== DUF6016 domain-containing protein (PP_0748), Pseudomonas putida ==

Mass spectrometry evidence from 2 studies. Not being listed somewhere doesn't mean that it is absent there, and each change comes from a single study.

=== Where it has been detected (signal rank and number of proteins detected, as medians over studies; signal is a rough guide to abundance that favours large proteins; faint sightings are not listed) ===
* cultured cells: #1800 of 3200 (2 studies, 1600 to 2000)

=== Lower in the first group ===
* 30 mM NaF vs no NaF in PP_3125 deletion [Pseudomonas putida KT2440 cells in early exponential growth]: 1.6-fold (n=3)
* 0.2 mM NaF vs no NaF in crcB deletion [Pseudomonas putida KT2440 cells in early exponential growth]: 2-fold (n=3)
* 0.5 uM PQQ vs DMSO, start-phase culture [Pseudomonas putida KT2440 cells]: 1.8-fold (n=4)